**yhfG, Uncharacterized protein YhfG in Escherichia coli**

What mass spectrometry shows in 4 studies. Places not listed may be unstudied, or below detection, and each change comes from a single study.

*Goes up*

  uropathogenic Escherichia coli CFT073 cells grown in MOPS glucose minimal medium; fur deletion vs wild type, anaerobic growth: 2.1x (n=3)
  Escherichia coli K-12 DH5α cells grown in M9LB medium; early stationary phase vs exponential phase: 1.8x (n=3)

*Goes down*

  Escherichia coli K-12 cells growing in LB; 90 min outgrowth vs stationary phase (0 min): quantified only in 0 min (n=2)
  Escherichia coli K-12 DH5α cells grown in M9LB medium; exponential phase vs lag phase: 1.3x (n=3)
  Escherichia coli K-12 MG1655 cells grown in Gutnick minimal medium and nitrogen-starved for 24 h; hfq deletion vs wild type: 2.1x (n=3)